# MAVS – Mitochondrial antiviral signaling protein in Sus scrofa

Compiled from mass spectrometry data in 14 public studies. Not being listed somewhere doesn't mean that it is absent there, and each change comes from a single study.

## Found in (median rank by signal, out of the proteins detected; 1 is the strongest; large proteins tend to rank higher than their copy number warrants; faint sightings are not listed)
• right ventricle — #520 of 5000 (1 study)
• left ventricle — #590 of 5000 (1 study)
• heart left ventricle — #630 of 2400 (2 studies, 590 to 680)
• skeletal muscle — #360 of 780 (1 study)
• right atrium — #930 of 5200 (1 study)
• left atrium — #990 of 5200 (1 study)
• heart — #1000 of 2400 (1 study)
• fermented sausage (Sus scrofa with Lactococcus lactis) — #1300 of 1900 (1 study)
• lung — #2200 of 4600 (1 study)
• pancreas — #2700 of 6500 (2 studies, 2500 to 2800)
• ileum — #2000 of 3300 (1 study)
• skeletal muscle — #2000 of 3000 (1 study)
• pancreatic ductal organoids — #3400 of 8300 (1 study)
• liver — #2900 of 5600 (1 study)
• lung — #3000 of 6100 (1 study)